**Q8BN57, Protein C3orf33 homolog in Mus musculus**

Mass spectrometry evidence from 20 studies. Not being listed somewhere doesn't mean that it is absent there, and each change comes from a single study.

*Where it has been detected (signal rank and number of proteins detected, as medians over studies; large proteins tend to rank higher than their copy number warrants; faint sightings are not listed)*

- brain	rank 4200 of 8500 (4 studies, 3600 to 6900)
- kidney tubules	rank 3700 of 6600 (1 study)
- cardiomyocytes	rank 3600 of 5800 (2 studies)
- liver	rank 4000 of 6500 (3 studies, 3500 to 6600)
- cortical astrocytes	rank 4100 of 6500 (1 study)
- lung fibroblasts	rank 4400 of 7100 (1 study)
- striatum	rank 4700 of 8300 (2 studies, 4400 to 5100)
- NSC-34 cells	rank 4200 of 6300 (1 study)
- hematopoietic progenitor cells	rank 4500 of 6600 (1 study)
- cerebral cortex	rank 4500 of 6600 (1 study)
- brown adipose tissue	rank 5200 of 7900 (1 study)
- kidney	rank 6400 of 11000 (1 study)
- embryonic fibroblasts	rank 5900 of 8800 (1 study)
- cortical neurons	rank 6000 of 8600 (1 study)
- visceral adipose tissue	rank 6100 of 8700 (1 study)

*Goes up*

- quiescent primary lung fibroblasts from mice, grown to confluence in culture; 32 °C vs 37 °C, both in 350 mOsm/l medium: 1.4× (n=2)
- sorted male germ cells from mouse testis; zygotene vs leptotene spermatocytes: 2.1× (n=3)
- sorted male germ cells from mouse testis; early diplotene vs late pachytene spermatocytes: 1.6× (n=3)

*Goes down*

- EpCAM+ colonic epithelial cells sorted from distal colon of C57BL/6 mice; wild-type C. rodentium-attached cells (6 dpi) vs uninfected: 1.6× (n=3)